Title: Xenopus tropicalis nans N-acetylneuraminate synthase

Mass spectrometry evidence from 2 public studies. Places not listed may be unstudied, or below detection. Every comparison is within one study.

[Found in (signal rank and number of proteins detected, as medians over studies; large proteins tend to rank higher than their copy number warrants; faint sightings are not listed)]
- back skin	rank 220 of 2100 (1 study)
- embryo	rank 550 of 1900 (1 study)
- toe tip	rank 680 of 2300 (1 study)
- toe tip with claw	rank 740 of 2100 (1 study)

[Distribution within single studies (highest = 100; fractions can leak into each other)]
- back skin 100, toe tip 16, toe tip with claw 13

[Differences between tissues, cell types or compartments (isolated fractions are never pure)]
- clawless outer toe tips vs back skin — Xenopus tropicalis — 5.2x lower (n=3)
- clawed inner toe tips vs back skin — Xenopus tropicalis — 5.5x lower (n=3)